== Stool metabolites of human children at 14 versus 6 months of age (GC-TOF MS) ==

Birth-cohort children gave stool samples collected at home at 6 and 14 months of age, which were analysed by untargeted GC-TOF mass spectrometry. Between these ages many children stop breastfeeding and move to a varied family diet. Each group pools children of either delivery mode and feeding status.

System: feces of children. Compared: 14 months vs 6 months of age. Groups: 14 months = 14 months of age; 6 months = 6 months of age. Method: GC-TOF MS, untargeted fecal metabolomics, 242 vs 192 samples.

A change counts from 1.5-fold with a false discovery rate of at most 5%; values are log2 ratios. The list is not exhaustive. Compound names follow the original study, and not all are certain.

Of 55 compounds tested, 8 were higher and 7 lower in “14 months” than in “6 months”.

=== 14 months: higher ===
- 3-(3-Hydroxyphenyl)propionic acid [+3.2, q=0.005]
- Succinic acid [+1.9, q=0.0001]
- 1-Pentadecanol [+1.8, q=0.009]
- Hexose [+1.6, q=0.0005]
- Galactonic acid [+1.5, q=0.03]
- Threitol [+1.2, q=0.03]
- Palmitoleic acid [+0.9, q=0.001]
- Allose [+0.6, q=0.03]

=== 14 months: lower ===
- Fucose [-2.0, q=0.009]
- Pinitol [-1.6, q=0.01]
- Putrescine [-1.3, q=0.0004]
- 4-Hydroxyphenyllactic acid [-1.3, q=0.001]
- Quinolinic acid [-1.3, q=0.0001]
- N-Acetylglutamic acid [-1.0, q=0.02]
- Arachidonic acid [-0.9, q=0.03]

Fucose and 4-hydroxyphenyllactic acid decrease. Fucose comes from human milk oligosaccharides, and 4-hydroxyphenyllactic acid is made by milk-associated bifidobacteria, so both declines are consistent with weaning. The largest rise is in 3-(3-hydroxyphenyl)propionic acid, a gut microbial product of dietary flavonoids and chlorogenic acid.